== ruvB (Holliday junction branch migration complex subunit RuvB) in Pseudomonas putida ==

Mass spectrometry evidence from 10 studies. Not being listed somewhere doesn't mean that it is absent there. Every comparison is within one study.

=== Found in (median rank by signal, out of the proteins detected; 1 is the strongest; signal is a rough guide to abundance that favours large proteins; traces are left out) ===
  cultured cells  #1300 of 2000 (10 studies, middle half 1200 to 1600)

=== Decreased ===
  engineered Pseudomonas putida KT2440 strain grown in M9 minimal medium | L-malate added to D-alanine vs D-alanine alone | 1.8-fold (n=3)
  Pseudomonas putida KT2440 engineered strain 2595 | 48 h vs 8 h in deepwell plates | 1.8-fold (n=3)
  Pseudomonas putida KT2440 engineered strain 2595 | 48 h vs 8 h in tubes | quantified only in tube 8 h (n=3)
  Pseudomonas putida KT2440 CRISPRi strains engineered for isoprenol production | CRISPRi PP_0368+PP_0437 vs control strain | 1.9-fold (n=3)
  Pseudomonas putida KT2440 CRISPRi strains engineered for isoprenol production | CRISPRi PP_0368+PP_0751+PP_0812 vs control strain | 1.7-fold (n=3)